Title: gltC – Transcriptional dual regulator GltC in Bacillus subtilis

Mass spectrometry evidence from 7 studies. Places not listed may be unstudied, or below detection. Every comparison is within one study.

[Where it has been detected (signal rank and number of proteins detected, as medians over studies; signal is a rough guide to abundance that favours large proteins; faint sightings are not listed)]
  spores and germinating cells [no. 930 of 1500 (1 study)]
  pellicle biofilm [no. 1300 of 2500 (1 study)]
  cultured cells [no. 1200 of 1700 (5 studies, 140 to 1300)]

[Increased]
  3% ethanol (60 min) vs untreated — Bacillus subtilis PY79 wild-type cells — 1.7-fold (n=3)